Lnpk (Endoplasmic reticulum junction formation protein lunapark), Mus musculus (entries 1 to 167 of 334)

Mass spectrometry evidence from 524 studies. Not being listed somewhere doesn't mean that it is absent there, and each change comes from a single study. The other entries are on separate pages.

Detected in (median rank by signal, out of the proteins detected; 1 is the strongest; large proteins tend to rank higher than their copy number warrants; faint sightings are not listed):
* bone marrow-derived dendritic cells: #130 of 3200 (1 study)
* motor cortex: #330 of 2100 (1 study)
* immortalized macrophages: #670 of 4900 (1 study)
* primary neurons: #960 of 9200 (1 study)
* KP-1 cells: #620 of 3600 (1 study)
* muscle-tendon junction: #670 of 3400 (1 study)
* circle of Willis: #760 of 4000 (1 study)
* colon epithelium (Mus musculus with Citrobacter rodentium): #1000 of 6300 (1 study)
* soleus muscle: #880 of 4800 (5 studies, 240 to 1600)
* ML-1 cells: #1100 of 7000 (1 study)
* skeletal muscle fibers: #540 of 1500 (3 studies, 350 to 720)
* Neuro-2a cells: #1000 of 5200 (4 studies, 620 to 1900)
* pre-B cells: #840 of 3100 (1 study)
* RIL-175 cells: #680 of 1900 (1 study)
* KPK cells: #950 of 3700 (1 study)
* diaphragm: #1300 of 6100 (1 study)
* hippocampal graft (Homo sapiens with Mus musculus): #1500 of 7600 (1 study)
* mast cells: #1400 of 6600 (1 study)
* tendon: #1000 of 3600 (1 study)
* cerebellum: #1300 of 5500 (9 studies, middle half 1300 to 1400)
* thalamus: #1600 of 8800 (1 study)
* right ventricle: #1200 of 4900 (3 studies, 1100 to 1900)
* MEF cells: #1300 of 5100 (1 study)
* B16 cells: #1400 of 5600 (1 study)
* dorsal root ganglion: #1600 of 7900 (3 studies, 930 to 1800)
* gastrocnemius muscle: #1100 of 3400 (5 studies, 910 to 1900)
* J774A.1 cells: #1400 of 5900 (1 study)
* testis: #1500 of 6600 (6 studies, 1000 to 6000)
* cortex: #1400 of 5400 (2 studies, 740 to 2100)
* triceps brachii muscle: #860 of 2000 (1 study)
* BMA3.1A7 cells: #1500 of 5500 (1 study)
* tibialis anterior muscle: #1000 of 2500 (2 studies)
* skeletal muscle: #1200 of 3500 (14 studies, middle half 990 to 1400)
* hippocampal neurons: #1800 of 7300 (2 studies, 1500 to 2000)
* neural stem cells: #1600 of 6000 (2 studies, 1600 to 1700)
* oocytes: #1300 of 3600 (4 studies, 1100 to 1600)
* Hoxb8-derived neutrophils: #1300 of 3900 (1 study)
* cardiomyocytes: #1600 of 5800 (2 studies, 1200 to 2000)
* alveolar macrophages: #1300 of 4000 (1 study)
* round spermatids: #1700 of 6100 (2 studies, 1600 to 1700)
* nucleus pulposus: #1400 of 4300 (1 study)
* heart left ventricle: #1500 of 5000 (3 studies, 1500 to 2000)
* Th17 cells: #1700 of 6000 (1 study)
* hepatoma cells: #2000 of 8600 (1 study)
* mini-oocytes: #1700 of 6000 (1 study)
* NIH-3T3 cells: #1600 of 5300 (6 studies, 1400 to 2300)
* cancer-associated fibroblasts: #1700 of 5500 (1 study)
* B16-F10 cells: #1900 of 7400 (1 study)
* frontal cortex: #1700 of 5400 (2 studies, 1100 to 2200)
* leukemia stem cells: #1800 of 6100 (2 studies, 1200 to 2400)
* quadriceps muscle: #1300 of 3100 (3 studies, 1000 to 1800)
* left atrium: #1700 of 5300 (2 studies, 1200 to 2100)
* tenocytes: #1800 of 6200 (1 study)
* pancreatic islets: #1900 of 7200 (4 studies, 1200 to 2200)
* embryonic fibroblasts: #1800 of 5900 (22 studies, middle half 1400 to 2300)
* lens: #1300 of 3100 (2 studies, 1000 to 1500)
* cultured microglia: #1900 of 7000 (1 study)
* striatum: #1700 of 5400 (8 studies, middle half 1500 to 2400)
* brain: #1700 of 5300 (41 studies, middle half 1500 to 2100)
* mixed forebrain culture: #1400 of 3300 (1 study)
* bone marrow pro/pre-B cells: #1500 of 4200 (1 study)
* left ventricle: #1600 of 4800 (5 studies, 1000 to 1900)
* distal colon: #1800 of 6000 (1 study)
* ventral tegmental area: #1400 of 3200 (1 study)
* cortical neurons: #1800 of 5500 (7 studies, 1100 to 3100)
* late 2-cell embryo: #1700 of 5200 (2 studies, 1200 to 2300)
* hypothalamus: #1900 of 6200 (6 studies, 940 to 3200)
* right atrium: #1800 of 5500 (2 studies, 1200 to 2400)
* cerebral cortex: #1900 of 6300 (11 studies, middle half 1800 to 2100)
* muscle stem cells: #2000 of 6900 (1 study)
* ileum: #1900 of 6100 (1 study)
* hepatocytes: #2100 of 7100 (2 studies, 1700 to 2500)
* prefrontal cortex: #1800 of 5600 (4 studies, 1400 to 2300)
* MutuDC cells: #2000 of 6400 (1 study)
* nucleus accumbens: #1800 of 5400 (1 study)
* IMG microglial cells: #2200 of 7700 (2 studies, 2000 to 2500)
* hematopoietic progenitor cells: #2100 of 6600 (1 study)
* LLC cells: #1900 of 5500 (1 study)
* full-grown oocytes: #1700 of 4200 (1 study)
* late 1-cell embryo: #1900 of 5200 (2 studies, 1200 to 2600)
* LM3 cells: #2000 of 5800 (1 study)
* T cells: #2300 of 7400 (1 study)
* hippocampus: #1800 of 4500 (37 studies, middle half 1400 to 2000)
* GT1-7 cells: #1600 of 3700 (1 study)
* hippocampal CA pyramidal cell layer: #1600 of 3800 (1 study)
* embryo head: #2300 of 7400 (1 study)
* blood basophils: #1600 of 3700 (1 study)
* C2C12 cells: #2300 of 7200 (1 study)
* heart: #1800 of 4400 (22 studies, middle half 1400 to 2100)
* colon: #2300 of 7500 (5 studies, 1900 to 3700)
* brainstem: #1900 of 5000 (2 studies, 1700 to 2000)
* pancreas: #2300 of 7400 (2 studies, 2000 to 2700)
* podocytes: #2300 of 7400 (1 study)
* embryonic cerebral cortex: #2100 of 6200 (2 studies, 1400 to 2800)
* corpus callosum: #1900 of 5100 (2 studies, 1900 to 2000)
* proximal colon: #2100 of 5900 (1 study)
* lung adenocarcinoma cells: #2000 of 5500 (1 study)
* Paneth cells (Mus musculus with Salmonella enterica): #1900 of 4600 (1 study)
* cultured hippocampal neurons: #1800 of 4400 (1 study)
* gonadal white adipocytes: #2400 of 7600 (1 study)
* CT26 cells: #1300 of 2100 (1 study)
* forebrain: #2500 of 7600 (1 study)
* spinal cord: #1600 of 3400 (4 studies, 1200 to 2200)
* spinal cord stem cell cultures: #2000 of 4900 (1 study)
* MII oocytes: #2100 of 5200 (2 studies, 1400 to 2700)
* Paneth cells: #1900 of 4600 (1 study)
* pancreatic cancer organoids: #2000 of 5100 (1 study)
* forebrain excitatory neurons: #2000 of 4700 (1 study)
* ovary: #2400 of 6900 (2 studies, 1500 to 3300)
* bone marrow neutrophils: #1800 of 4000 (3 studies, 1300 to 2100)
* olfactory bulb: #2100 of 5200 (2 studies, 1800 to 2400)
* lung fibroblasts: #2500 of 7100 (1 study)
* visceral adipose tissue: #2800 of 8700 (1 study)
* bone marrow-derived macrophages: #2300 of 6200 (8 studies, middle half 2100 to 2400)
* Hoxb8 progenitor cells: #2000 of 4800 (1 study)
* lung tumor-derived cells: #1300 of 1800 (1 study)
* femur: #2300 of 6200 (1 study)
* spermatocytes: #2500 of 7000 (1 study)
* colon epithelial cells: #2300 of 5800 (4 studies, 1700 to 2500)
* sciatic nerve: #2500 of 6700 (4 studies, 2200 to 2500)
* Pfa1 cells: #1900 of 4100 (1 study)
* thoracic aorta: #2700 of 7900 (1 study)
* γδT17 cells: #2400 of 6100 (1 study)
* spleen B cells: #2400 of 5900 (2 studies, 2100 to 2700)
* forearm bone: #2500 of 6400 (1 study)
* subcutaneous adipose tissue: #2900 of 8700 (1 study)
* muscle: #1900 of 3500 (2 studies, 1700 to 2000)
* activated B cells: #2800 of 7800 (2 studies, 1400 to 4200)
* cortico-hippocampal neurons: #1900 of 3800 (1 study)
* lung neutrophils: #2100 of 4200 (1 study)
* intestinal epithelial cells: #2700 of 7300 (1 study)
* bone marrow: #2500 of 6200 (3 studies, 1700 to 3100)
* primary myoblasts: #2100 of 4100 (1 study)
* activated CD4+ T cells: #2200 of 4600 (2 studies, 1800 to 2600)
* Hoxb8-derived macrophages: #2300 of 5100 (2 studies, 1800 to 2800)
* heart infarct border zone: #1800 of 2900 (1 study)
* macrophages: #2400 of 5500 (2 studies, 1800 to 3000)
* sperm: #2200 of 4600 (2 studies, 2100 to 2300)
* lymph node fibroblastic reticular cells: #1700 of 2800 (1 study)
* lung: #2700 of 6500 (12 studies, middle half 2300 to 3400)
* pelvis: #2600 of 6100 (1 study)
* paw skin: #2800 of 6900 (2 studies, 2700 to 2900)
* cytotoxic T cells: #2700 of 6600 (5 studies, 2600 to 3000)
* E0771 cells: #2600 of 6000 (1 study)
* Th2 cells: #2900 of 7200 (2 studies, 1800 to 3900)
* induced regulatory T cells: #2100 of 3800 (1 study)
* glomeruli: #3400 of 9700 (1 study)
* back skin: #2100 of 3600 (1 study)
* dentate gyrus granule cell layer: #2100 of 3700 (1 study)
* cortical neurons (Mus musculus with West Nile virus): #2400 of 4800 (1 study)
* fibroblasts: #2800 of 6400 (2 studies)
* thymus: #3100 of 7800 (3 studies, 2000 to 3100)
* reticulocytes: #1800 of 2700 (1 study)
* spinal cord neural stem cells: #2600 of 5400 (1 study)
* BV-2 cells: #2800 of 6200 (3 studies, 2400 to 3400)
* retina: #2300 of 4500 (7 studies, 970 to 2700)
* natural killer cells: #2400 of 4600 (2 studies, 2100 to 2600)
* CD8+ T cells: #2900 of 6700 (11 studies, middle half 2600 to 3200)
* oocytes and preimplantation embryos: #1800 of 2600 (1 study)
* calvaria: #2400 of 4600 (1 study)
* splenic red pulp macrophages: #2900 of 6400 (1 study)
* Y1 cells: #2100 of 3400 (1 study)
* pancreatic cancer cells: #3000 of 7100 (1 study)
* dentate gyrus: #2200 of 3800 (2 studies, 1700 to 2800)
* microglia: #2900 of 6300 (7 studies, 2100 to 4300)
* gonadal adipose tissue: #3000 of 6400 (1 study)
* NSC-34 cells: #2900 of 6300 (1 study)